## smrd-1 (SWI/SNF-related matrix-associated actin-dependent regulator of chromatin subfamily A containing DEAD/H box 1 homolog), Caenorhabditis elegans

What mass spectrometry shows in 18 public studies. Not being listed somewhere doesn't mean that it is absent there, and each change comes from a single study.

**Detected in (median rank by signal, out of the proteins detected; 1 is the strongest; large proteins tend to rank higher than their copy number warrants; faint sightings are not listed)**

* young adult	#1500 of 5200 (2 studies, 1000 to 2100)
* whole animal	#2600 of 5000 (3 studies, 2200 to 2800)
* L4 larva	#2900 of 6000 (1 study)
* whole body	#2900 of 5200 (4 studies, 2100 to 3100)
* whole organism	#3000 of 4500 (5 studies, 1700 to 3200)

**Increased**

* single whole adult Caenorhabditis elegans worms; adult day 10 vs adult day 5: quantified only in Day 10 (n=10)
* insoluble protein aggregates from Caenorhabditis elegans; day 6 vs day 0, wild type: 2.2x (n=3)
* whole Caenorhabditis elegans worms; ufd-3 mutant vs wild type: 1.5x (n=3)
* insoluble fraction of lysate from non-synchronized hsp-17 deletion Caenorhabditis elegans heated at 37 °C; added Sip1 vs no added chaperone: 1.9x (n=4)
* whole adult C. elegans worms; day 5 vs day 1 of adulthood, wild type: 1.7x (n=4)

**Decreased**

* soluble fraction of lysate from non-synchronized hsp-17 deletion Caenorhabditis elegans heated at 37 °C; added Sip1 vs no added chaperone: 2x (n=4)